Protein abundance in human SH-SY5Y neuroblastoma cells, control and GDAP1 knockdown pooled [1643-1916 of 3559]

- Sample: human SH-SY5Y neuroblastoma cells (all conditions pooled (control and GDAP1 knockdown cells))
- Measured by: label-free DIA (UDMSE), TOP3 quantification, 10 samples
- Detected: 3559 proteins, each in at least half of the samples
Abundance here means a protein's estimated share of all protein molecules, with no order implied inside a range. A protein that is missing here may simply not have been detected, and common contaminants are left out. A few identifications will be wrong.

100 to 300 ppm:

| gene | description |
| --- | --- |
| ABCD3 | ATP-binding cassette sub-family D member 3 |
| ABCF2 | ATP-binding cassette sub-family F member 2 |
| ABHD10 | Palmitoyl-protein thioesterase ABHD10, mitochondrial |
| ADK | Adenosine kinase |
| ALMS1 | Centrosome-associated protein ALMS1 |
| ANK2 | Ankyrin-2 |
| ANXA11 | Annexin A11 |
| AP1M1 | AP-1 complex subunit mu-1 |
| AP1S1 | AP-1 complex subunit sigma-1A |
| AP2A2 | AP-2 complex subunit alpha-2 |
| AP3B2 | AP-3 complex subunit beta-2 |
| AP3M1 | AP-3 complex subunit mu-1 |
| APMAP | Adipocyte plasma membrane-associated protein |
| APPL1 | DCC-interacting protein 13-alpha |
| ARF3 | ADP-ribosylation factor 3 |
| ARPC1A | Actin-related protein 2/3 complex subunit 1A |
| ARPC1B | Actin-related protein 2/3 complex subunit 1B |
| ASAH1 | Acid ceramidase |
| ASPH | Aspartyl/asparaginyl beta-hydroxylase |
| ATP12A | Potassium-transporting ATPase alpha chain 2 |
| ATP2B1 | Plasma membrane calcium-transporting ATPase 1 |
| ATP6V0D1 | V-type proton ATPase subunit d 1 |
| ATXN2L | Ataxin-2-like protein |
| BAG5 | BAG family molecular chaperone regulator 5 |
| BRI3BP | BRI3-binding protein |
| CADM1 | Cell adhesion molecule 1 |
| CAMK2D | Calcium/calmodulin-dependent protein kinase type II subunit delta |
| CAMSAP2 | Calmodulin-regulated spectrin-associated protein 2 |
| CCAR1 | Cell division cycle and apoptosis regulator protein 1 |
| CCDC47 | PAT complex subunit CCDC47 |
| CCDC88C | Protein Daple |
| CD2BP2 | CD2 antigen cytoplasmic tail-binding protein 2 |
| CD59 | CD59 glycoprotein |
| CDC42BPA | Serine/threonine-protein kinase MRCK alpha |
| CDC42BPB | Serine/threonine-protein kinase MRCK beta |
| CDK9 | Cyclin-dependent kinase 9 |
| CEP192 | Centrosomal protein of 192 kDa |
| CHD5 | Chromodomain-helicase-DNA-binding protein 5 |
| CHD6 | Chromodomain-helicase-DNA-binding protein 6 |
| CHD7 | Chromodomain-helicase-DNA-binding protein 7 |
| CHGA | Chromogranin-A |
| CHID1 | Chitinase domain-containing protein 1 |
| CHMP5 | Charged multivesicular body protein 5 |
| CLASP1 | CLIP-associating protein 1 |
| CLINT1 | Clathrin interactor 1 |
| CLIP1 | CAP-Gly domain-containing linker protein 1 |
| CMBL | Carboxymethylenebutenolidase homolog |
| COA6 | Cytochrome c oxidase assembly factor 6 homolog |
| COL12A1 | Collagen alpha-1(XII) chain |
| COL6A3 | Collagen alpha-3(VI) chain |
| COMT | Catechol O-methyltransferase |
| COPS6 | COP9 signalosome complex subunit 6 |
| CORO1A | Coronin-1A |
| CORO1B | Coronin-1B |
| CPSF7 | Cleavage and polyadenylation specificity factor subunit 7 |
| CRYBG3 | Very large A-kinase anchor protein |
| CRYZ | Quinone oxidoreductase |
| CTBP1 | C-terminal-binding protein 1 |
| CTNND1 | Catenin delta-1 |
| CUL1 | Cullin-1 |
| CUL3 | Cullin-3 |
| CYB5R3 | NADH-cytochrome b5 reductase 3 |
| CYFIP2 | Cytoplasmic FMR1-interacting protein 2 |
| CYP51A1 | Lanosterol 14-alpha demethylase |
| DARS2 | Aspartate--tRNA ligase, mitochondrial |
| DCTN4 | Dynactin subunit 4 |
| DDX3Y | ATP-dependent RNA helicase DDX3Y |
| DDX42 | ATP-dependent RNA helicase DDX42 |
| DDX50 | ATP-dependent RNA helicase DDX50 |
| DHFR | Dihydrofolate reductase |
| DHX29 | ATP-dependent RNA helicase DHX29 |
| DHX36 | ATP-dependent DNA/RNA helicase DHX36 |
| DNAH9 | Dynein axonemal heavy chain 9 |
| DNAI3 | Dynein axonemal intermediate chain 3 |
| DNM2 | Dynamin-2 |
| DNPH1 | 5-hydroxymethyl-dUMP N-hydrolase |
| DTD1 | D-aminoacyl-tRNA deacylase 1 |
| DYNC1LI1 | Cytoplasmic dynein 1 light intermediate chain 1 |
| DYNC1LI2 | Cytoplasmic dynein 1 light intermediate chain 2 |
| DYNLL2 | Dynein light chain 2, cytoplasmic |
| DYNLT1 | Dynein light chain Tctex-type 1 |
| EDRF1 | Erythroid differentiation-related factor 1 |
| EEA1 | Early endosome antigen 1 |
| EIF2B4 | Translation initiation factor eIF2B subunit delta |
| EIF3F | Eukaryotic translation initiation factor 3 subunit F |
| EIPR1 | EARP and GARP complex-interacting protein 1 |
| EMC2 | ER membrane protein complex subunit 2 |
| ENAH | Protein enabled homolog |
| ENO3 | Beta-enolase |
| ENOPH1 | Enolase-phosphatase E1 |
| ENSA | Alpha-endosulfine |
| EPB41 | Protein 4.1 |
| EXOC4 | Exocyst complex component 4 |
| FAHD1 | Oxaloacetate tautomerase FAHD1, mitochondrial |
| FAM91A1 | Protein FAM91A1 |
| FAU | Ubiquitin-like FUBI-ribosomal protein eS30 fusion protein |
| FKBP7 | Peptidyl-prolyl cis-trans isomerase FKBP7 |
| GDAP1 | Ganglioside-induced differentiation-associated protein 1 |
| GFUS | GDP-L-fucose synthase |
| GGPS1 | Geranylgeranyl pyrophosphate synthase |
| GNA13 | Guanine nucleotide-binding protein subunit alpha-13 |
| GNAT1 | Guanine nucleotide-binding protein G(t) subunit alpha-1 |
| GNS | N-acetylglucosamine-6-sulfatase |
| GRHPR | Glyoxylate reductase/hydroxypyruvate reductase |
| GRPEL1 | GrpE protein homolog 1, mitochondrial |
| GSN | Gelsolin |
| GSR | Glutathione reductase, mitochondrial |
| GSTM2 | Glutathione S-transferase Mu 2 |
| GTF2F1 | General transcription factor IIF subunit 1 |
| GUK1 | Guanylate kinase |
| HGS | Hepatocyte growth factor-regulated tyrosine kinase substrate |
| HM13 | Signal peptide peptidase |
| HMCN2 | Hemicentin-2 |
| HMGB1 | High mobility group protein B1 |
| HSD17B12 | Very-long-chain 3-oxoacyl-CoA reductase |
| IER3IP1 | Immediate early response 3-interacting protein 1 |
| IRGQ | Immunity-related GTPase family Q protein |
| JMJD6 | Bifunctional arginine demethylase and lysyl-hydroxylase JMJD6 |
| KIF20B | Kinesin-like protein KIF20B |
| KLC2 | Kinesin light chain 2 |
| KPNA4 | Importin subunit alpha-3 |
| L1TD1 | LINE-1 type transposase domain-containing protein 1 |
| LAMA3 | Laminin subunit alpha-3 |
| LAMTOR3 | Ragulator complex protein LAMTOR3 |
| LARP1 | La-related protein 1 |
| LEMD2 | LEM domain-containing protein 2 |
| LGMN | Legumain |
| LIG3 | DNA ligase 3 |
| LRRK2 | Leucine-rich repeat serine/threonine-protein kinase 2 |
| LSM12 | Protein LSM12 |
| LSM14A | Protein LSM14 homolog A |
| LSM7 | U6 snRNA-associated Sm-like protein LSm7 |
| LYPLA2 | Acyl-protein thioesterase 2 |
| MAGOHB | Protein mago nashi homolog 2 |
| MAP2K6 | Dual specificity mitogen-activated protein kinase kinase 6 |
| MAPK1 | Mitogen-activated protein kinase 1 |
| MARCKSL1 | MARCKS-related protein |
| MCCC2 | Methylcrotonoyl-CoA carboxylase beta chain, mitochondrial |
| METAP1 | Methionine aminopeptidase 1 |
| MFAP1 | Microfibrillar-associated protein 1 |
| MMP2 | 72 kDa type IV collagenase |
| MPDU1 | Mannose-P-dolichol utilization defect 1 protein |
| MPST | 3-mercaptopyruvate sulfurtransferase |
| MRPL49 | Large ribosomal subunit protein mL49 |
| MRPL53 | Large ribosomal subunit protein mL53 |
| MRPS27 | Small ribosomal subunit protein mS27 |
| MRPS9 | Small ribosomal subunit protein uS9m |
| MTAP | S-methyl-5'-thioadenosine phosphorylase |
| MTCL1 | Microtubule cross-linking factor 1 |
| MTHFD1L | Monofunctional C1-tetrahydrofolate synthase, mitochondrial |
| MYL6B | Myosin light chain 6B |
| MYLK | Myosin light chain kinase, smooth muscle |
| MYO18B | Unconventional myosin-XVIIIb |
| MYO1C | Unconventional myosin-Ic |
| MYO9A | Unconventional myosin-IXa |
| NAGLU | Alpha-N-acetylglucosaminidase |
| NBAS | NBAS subunit of NRZ tethering complex |
| NCAPG | Condensin complex subunit 3 |
| NCOA3 | Nuclear receptor coactivator 3 |
| NDUFA13 | NADH dehydrogenase [ubiquinone] 1 alpha subcomplex subunit 13 |
| NDUFA5 | NADH dehydrogenase [ubiquinone] 1 alpha subcomplex subunit 5 |
| NDUFB3 | NADH dehydrogenase [ubiquinone] 1 beta subcomplex subunit 3 |
| NDUFB4 | NADH dehydrogenase [ubiquinone] 1 beta subcomplex subunit 4 |
| NDUFB5 | NADH dehydrogenase [ubiquinone] 1 beta subcomplex subunit 5, mitochondrial |
| NDUFC2 | NADH dehydrogenase [ubiquinone] 1 subunit C2 |
| NDUFS7 | NADH dehydrogenase [ubiquinone] iron-sulfur protein 7, mitochondrial |
| NELFE | Negative elongation factor E |
| NENF | Neudesin |
| NOC2L | Nucleolar complex protein 2 homolog |
| NOLC1 | Nucleolar and coiled-body phosphoprotein 1 |
| NRAS | GTPase NRas |
| NSDHL | Sterol-4-alpha-carboxylate 3-dehydrogenase, decarboxylating |
| NUP62 | Nuclear pore glycoprotein p62 |
| PAF1 | RNA polymerase II-associated factor 1 homolog |
| PAFAH1B3 | Platelet-activating factor acetylhydrolase IB subunit alpha1 |
| PAK2 | Serine/threonine-protein kinase PAK 2 |
| PBDC1 | Protein PBDC1 |
| PCDHB13 | Protocadherin beta-13 |
| PCK2 | Phosphoenolpyruvate carboxykinase [GTP], mitochondrial |
| PDXK | Pyridoxal kinase |
| PEA15 | Astrocytic phosphoprotein PEA-15 |
| PFDN5 | Prefoldin subunit 5 |
| PGRMC1 | Membrane-associated progesterone receptor component 1 |
| PHF6 | PHD finger protein 6 |
| PIP4K2C | Phosphatidylinositol 5-phosphate 4-kinase type-2 gamma |
| PIPSL | Putative PIP5K1A and PSMD4-like protein |
| PLCB4 | 1-phosphatidylinositol 4,5-bisphosphate phosphodiesterase beta-4 |
| PLCH1 | 1-phosphatidylinositol 4,5-bisphosphate phosphodiesterase eta-1 |
| PLOD3 | Multifunctional procollagen lysine hydroxylase and glycosyltransferase LH3 |
| POLR1C | DNA-directed RNA polymerases I and III subunit RPAC1 |
| POLR2A | DNA-directed RNA polymerase II subunit RPB1 |
| POR | NADPH--cytochrome P450 reductase |
| PPID | Peptidyl-prolyl cis-trans isomerase D |
| PPIE | Peptidyl-prolyl cis-trans isomerase E |
| PPL | Periplakin |
| PPM1A | Protein phosphatase 1A |
| PPP2R2A | Serine/threonine-protein phosphatase 2A 55 kDa regulatory subunit B alpha isoform |
| PPP4C | Serine/threonine-protein phosphatase 4 catalytic subunit |
| PRKAR1A | cAMP-dependent protein kinase type I-alpha regulatory subunit |
| PRKAR2A | cAMP-dependent protein kinase type II-alpha regulatory subunit |
| PTPN1 | Tyrosine-protein phosphatase non-receptor type 1 |
| PTPN11 | Tyrosine-protein phosphatase non-receptor type 11 |
| PTPN13 | Tyrosine-protein phosphatase non-receptor type 13 |
| PUS7 | Pseudouridylate synthase 7 homolog |
| QNG1 | Queuosine 5'-phosphate N-glycosylase/hydrolase |
| RAB18 | Ras-related protein Rab-18 |
| RAB3GAP2 | Rab3 GTPase-activating protein non-catalytic subunit |
| RAD21 | Double-strand-break repair protein rad21 homolog |
| RBX1 | E3 ubiquitin-protein ligase RBX1 |
| RCC1 | Regulator of chromosome condensation |
| RDH11 | Retinol dehydrogenase 11 |
| RECQL | ATP-dependent DNA helicase Q1 |
| RET | Proto-oncogene tyrosine-protein kinase receptor Ret |
| RFC3 | Replication factor C subunit 3 |
| RNF20 | E3 ubiquitin-protein ligase BRE1A |
| RNF214 | RING finger protein 214 |
| RNMT | mRNA cap guanine-N(7) methyltransferase |
| RPA2 | Replication protein A 32 kDa subunit |
| RPGR | X-linked retinitis pigmentosa GTPase regulator |
| RRP12 | RRP12-like protein |
| RTN1 | Reticulon-1 |
| SACM1L | Phosphatidylinositol-3-phosphatase SAC1 |
| SARNP | SAP domain-containing ribonucleoprotein |
| SF3B5 | Splicing factor 3B subunit 5 |
| SH3GL1 | Endophilin-A2 |
| SIPA1L2 | Signal-induced proliferation-associated 1-like protein 2 |
| SLFN14 | Protein SLFN14 |
| SNRPB | Small nuclear ribonucleoprotein-associated proteins B and B' |
| SNRPB2 | U2 small nuclear ribonucleoprotein B'' |
| SNX4 | Sorting nexin-4 |
| SPEG | Striated muscle preferentially expressed protein kinase |
| SPG11 | Spatacsin |
| SPTB | Spectrin beta chain, erythrocytic |
| SPTBN5 | Spectrin beta chain, non-erythrocytic 5 |
| STAM | Signal transducing adapter molecule 1 |
| STMN2 | Stathmin-2 |
| STT3B | Dolichyl-diphosphooligosaccharide--protein glycosyltransferase subunit STT3B |
| SUCLA2 | Succinate--CoA ligase [ADP-forming] subunit beta, mitochondrial |
| SUGP2 | SURP and G-patch domain-containing protein 2 |
| SUPT5H | Transcription elongation factor SPT5 |
| TAGLN3 | Transgelin-3 |
| TANC2 | Protein TANC2 |
| TBCE | Tubulin-specific chaperone E |
| TCERG1 | Transcription elongation regulator 1 |
| TCF20 | Transcription factor 20 |
| TCOF1 | Treacle protein |
| TFAM | Transcription factor A, mitochondrial |
| TFB2M | Dimethyladenosine transferase 2, mitochondrial |
| TIA1 | Cytotoxic granule associated RNA binding protein TIA1 |
| TIMM23 | Mitochondrial import inner membrane translocase subunit Tim23 |
| TMED9 | Transmembrane emp24 domain-containing protein 9 |
| TOMM34 | Mitochondrial import receptor subunit TOM34 |
| TP53BP1 | TP53-binding protein 1 |
| TP53I3 | Quinone oxidoreductase PIG3 |
| TRIOBP | TRIO and F-actin-binding protein |
| TRMT1L | tRNA (guanine(27)-N(2))-dimethyltransferase |
| TRNT1 | CCA tRNA nucleotidyltransferase 1, mitochondrial |
| TRRAP | Transformation/transcription domain-associated protein |
| TSFM | Elongation factor Ts, mitochondrial |
| TTLL12 | Tubulin--tyrosine ligase-like protein 12 |
| TUBB6 | Tubulin beta-6 chain |
| UBE2T | Ubiquitin-conjugating enzyme E2 T |
| UGDH | UDP-glucose 6-dehydrogenase |
| USP39 | Ubiquitin carboxyl-terminal hydrolase 39 |
| USP9X | Ubiquitin carboxyl-terminal hydrolase 9X |
| VAPA | Vesicle-associated membrane protein-associated protein A |
| WDR5 | WD repeat-containing protein 5 |
| XRN2 | 5'-3' exoribonuclease 2 |
| YTHDF2 | YTH domain-containing family protein 2 |
| ZC3HAV1L | Zinc finger CCCH-type antiviral protein 1-like |
| ZMPSTE24 | CAAX prenyl protease 1 homolog |
| ZNF638 | Zinc finger protein 638 |
| ZNFX1 | NFX1-type zinc finger-containing protein 1 |
| ZW10 | Centromere/kinetochore protein zw10 homolog |